## Armc3, Armadillo repeat-containing 3 in Rattus norvegicus [M0R914]

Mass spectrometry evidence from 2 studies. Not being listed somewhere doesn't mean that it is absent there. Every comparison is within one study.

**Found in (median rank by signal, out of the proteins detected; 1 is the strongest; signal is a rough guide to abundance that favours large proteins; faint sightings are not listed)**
- spermatids | #590 of 4200 (1 study)
- spermatocytes | #740 of 4300 (1 study)
- testis | #2400 of 5600 (1 study)
- Sertoli cells | #2400 of 4400 (1 study)

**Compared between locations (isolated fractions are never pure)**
- testis vs kidney — Rattus norvegicus — quantified only in testis (n=4)